# ND-19 – NADH dehydrogenase [ubiquinone] 1 alpha subcomplex subunit 8, Drosophila melanogaster [Q9W125]

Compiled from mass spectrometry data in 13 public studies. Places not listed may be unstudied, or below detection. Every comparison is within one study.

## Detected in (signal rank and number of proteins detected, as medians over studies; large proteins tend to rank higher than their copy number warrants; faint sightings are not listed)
* flight muscle	rank 220 of 2200 (1 study)
* head	rank 450 of 5300 (3 studies, 340 to 550)
* testis	rank 650 of 5700 (1 study)
* whole body	rank 680 of 4300 (2 studies, 170 to 1200)
* larva	rank 890 of 5100 (2 studies, 700 to 1100)
* midgut	rank 570 of 1900 (2 studies, 410 to 730)
* prepupa	rank 1100 of 6900 (1 study)

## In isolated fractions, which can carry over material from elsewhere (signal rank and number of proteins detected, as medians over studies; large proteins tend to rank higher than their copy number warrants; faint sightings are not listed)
* brain, mitochondria	rank 360 of 2000 (1 study)
* Kc167 cells, nucleus	rank 960 of 3600 (1 study)

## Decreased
* fat body of third instar Drosophila melanogaster larvae; POLγ exonuclease-deficient mtDNA mutator vs tamas wild-type control: 2x (n=4)
* dissected guts of adult male Drosophila melanogaster; P. entomophila infection (6 h) vs uninfected: 1.5x (n=5)
* dissected guts of adult male Drosophila melanogaster; P. entomophila infection (16 h) vs uninfected: 1.5x (n=5)
* dissected guts of adult female Drosophila melanogaster; P. entomophila infection (16 h) vs uninfected: 2.4x (n=5)
* whole third instar Drosophila melanogaster larvae; POLγ exonuclease-deficient mtDNA mutator vs tamas wild-type control: 3.1x (n=4)
* midguts of w1118 Drosophila melanogaster animals; 0 h RPF vs -4 h RPF: 1.8x (n=4)